Title: tgt-1 Queuine tRNA-ribosyltransferase catalytic subunit, Caenorhabditis elegans [Q23623]

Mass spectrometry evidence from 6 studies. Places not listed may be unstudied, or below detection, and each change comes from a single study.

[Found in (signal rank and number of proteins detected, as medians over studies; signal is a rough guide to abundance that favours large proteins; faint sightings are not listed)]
  young adult — rank 2400 of 4900 (1 study)
  whole animal — rank 2700 of 5500 (2 studies, 2000 to 3400)
  whole body — rank 3100 of 5300 (2 studies, 2800 to 3300)
  L4 larva — rank 3500 of 6000 (1 study)

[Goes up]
  ncl-1 RNAi vs control RNAi at adult day 12 [whole adult Caenorhabditis elegans worms fed E. coli HT115]: 1.6-fold (n=5)